## Salmo salar 60S ribosomal protein L32 (rpl32)

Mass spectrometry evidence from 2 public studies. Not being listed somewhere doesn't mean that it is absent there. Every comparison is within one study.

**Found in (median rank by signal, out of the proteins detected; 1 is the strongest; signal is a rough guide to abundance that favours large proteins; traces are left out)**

- pituitary gland — #710 of 9400 (1 study)
- skin mucus — #320 of 860 (1 study)
- telencephalon — #2400 of 9700 (1 study)
- optic tectum — #4400 of 9400 (1 study)
- cerebellum — #5200 of 9300 (1 study)
- medulla oblongata — #5900 of 9100 (1 study)